## PF3D7_1422800 – Actin-related protein, putative, Plasmodium falciparum

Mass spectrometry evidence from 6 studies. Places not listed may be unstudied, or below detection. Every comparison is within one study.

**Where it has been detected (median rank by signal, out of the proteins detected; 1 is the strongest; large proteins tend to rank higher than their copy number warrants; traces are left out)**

asexual blood stage (Plasmodium falciparum with Homo sapiens) [rank 1100 of 5900 (1 study)]
cultured cells [rank 1200 of 3800 (2 studies, 1200 to 1300)]
gametocytes [rank 1400 of 4300 (1 study)]
cultured cells (Plasmodium falciparum with Homo sapiens) [rank 1700 of 2600 (1 study)]

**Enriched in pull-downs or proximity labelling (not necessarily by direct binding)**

GFP-trap pull-downs from nuclear extract of mixed-stage asexual Plasmodium falciparum 3D7 parasites | PHD2-GFP pull-down vs control beads | 6.9x (n=4)
GFP-trap pull-downs from nuclear extract of mixed-stage asexual Plasmodium falciparum 3D7 parasites | PF3D7_0306100-GFP pull-down vs control beads | 4.7x (n=4)
streptavidin pull-downs from schizont-stage Plasmodium falciparum NF54 parasites cultured in human erythrocytes | PfSAMS-GFP-BirA pull-down vs wild-type NF54 control pull-down | 2.4x (n=3)